== Arabidopsis thaliana At4g02725, At4g02725 [AT4G02725] ==

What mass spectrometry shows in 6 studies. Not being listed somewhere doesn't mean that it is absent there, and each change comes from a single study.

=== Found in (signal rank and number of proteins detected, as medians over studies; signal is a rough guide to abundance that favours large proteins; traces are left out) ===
- leaf epidermis (Arabidopsis thaliana with Fusarium graminearum) | rank 2000 of 3600 (1 study)
- leaf epidermis | rank 2000 of 3700 (1 study)
- whole plant | rank 3500 of 7500 (2 studies, 3200 to 3700)

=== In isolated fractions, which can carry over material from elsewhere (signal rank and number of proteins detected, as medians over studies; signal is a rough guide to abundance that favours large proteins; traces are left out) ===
- shoot, thylakoids | rank 380 of 2600 (1 study)
- leaf, thylakoid membranes | rank 450 of 1600 (2 studies, 290 to 600)